Piwil2 – Piwi-like protein 2 in Rattus norvegicus

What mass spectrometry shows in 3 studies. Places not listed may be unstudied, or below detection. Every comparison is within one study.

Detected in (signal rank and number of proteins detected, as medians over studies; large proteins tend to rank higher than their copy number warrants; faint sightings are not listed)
spermatocytes [rank 290 of 4300 (1 study)]
testis [rank 770 of 4400 (2 studies, 600 to 930)]
spermatids [rank 780 of 4200 (1 study)]
Sertoli cells [rank 1600 of 4400 (1 study)]

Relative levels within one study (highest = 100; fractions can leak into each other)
testis 100

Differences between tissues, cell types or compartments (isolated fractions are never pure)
Rattus norvegicus; testis vs kidney: quantified only in testis (n=4)